== Human 293T cell lysate proteins captured by the distal half of the SARS-CoV-2 Spike cytoplasmic tail versus GST alone ==

The C-terminal half of the SARS-CoV-2 Spike cytoplasmic tail (residues 1255–1273) was fused to GST and used as bait on glutathione beads with lysate from human 293T cells. GST alone was the control. This segment contains the lysine- and histidine-based motif near the very end of Spike that can be recognised by the COPI coat, which returns proteins from the Golgi to the endoplasmic reticulum.

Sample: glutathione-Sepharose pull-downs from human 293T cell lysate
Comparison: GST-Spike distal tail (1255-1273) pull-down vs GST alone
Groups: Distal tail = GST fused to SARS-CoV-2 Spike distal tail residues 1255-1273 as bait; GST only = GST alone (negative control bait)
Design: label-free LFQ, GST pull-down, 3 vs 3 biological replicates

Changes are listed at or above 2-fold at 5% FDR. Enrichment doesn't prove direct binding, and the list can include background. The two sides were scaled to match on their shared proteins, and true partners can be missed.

Of 1259 proteins tested, 18 were enriched.

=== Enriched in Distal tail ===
Gene,Protein id,Description,Fold change,Replicates agreeing
COPE,O14579,Coatomer subunit epsilon,170-fold,3/3
METAP1,P53582,Methionine aminopeptidase 1,140-fold,3/3
VPS35,Q96QK1,Vacuolar protein sorting-associated protein 35,130-fold,3/3
CDK1,P06493,Cyclin-dependent kinase 1,110-fold,3/3
EZR,P15311,Ezrin,110-fold,3/3
RDX,P35241,Radixin,100-fold,3/3
MSN,P26038,Moesin,100-fold,3/3
COPB2,P35606,Coatomer subunit beta',73-fold,3/3
SEC24C,P53992,Protein transport protein Sec24C,40-fold,3/3
VPS26A,O75436,Vacuolar protein sorting-associated protein 26A,39-fold,3/3
SEC23A,Q15436,Protein transport protein Sec23A,38-fold,3/3
COPA,P53621,Coatomer subunit alpha,31-fold,3/3
MTHFD2,P13995,"Bifunctional methylenetetrahydrofolate dehydrogenase/cyclohydrolase, mitochondrial",27-fold,3/3
PLK1,P53350,Serine/threonine-protein kinase PLK1,27-fold,3/3
COPG1,Q9Y678,Coatomer subunit gamma-1,25-fold,3/3
RPUSD3,Q6P087,Mitochondrial mRNA pseudouridine synthase RPUSD3,15-fold,3/3
TCAF1,Q9Y4C2,TRPM8 channel-associated factor 1,11-fold,3/3
PSMA1,P25786,Proteasome subunit alpha type-1,10-fold,3/3

Coatomer subunits (COPE, COPB2, COPA, COPG1) are among the strongest hits, consistent with the C-terminal COPI-binding motif in this segment. Ezrin, radixin and moesin, the retromer subunits VPS35 and VPS26A, and the COPII components SEC23A and SEC24C are also enriched.